Title: Bacillus subtilis yxjL – Uncharacterized transcriptional regulatory protein YxjL [P55184]

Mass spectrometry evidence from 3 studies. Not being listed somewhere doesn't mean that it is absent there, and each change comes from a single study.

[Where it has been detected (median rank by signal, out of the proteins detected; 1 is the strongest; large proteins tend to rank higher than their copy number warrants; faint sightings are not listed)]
  cultured cells [#1200 of 1700 (1 study)]

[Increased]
  20 h vs 8 h of biofilm growth [pellicle biofilm of Bacillus subtilis NCIB 3610]: 1.5-fold (n=3)

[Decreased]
  3% ethanol (60 min) vs untreated [Bacillus subtilis PY79 wild-type cells]: 1.6-fold (n=3)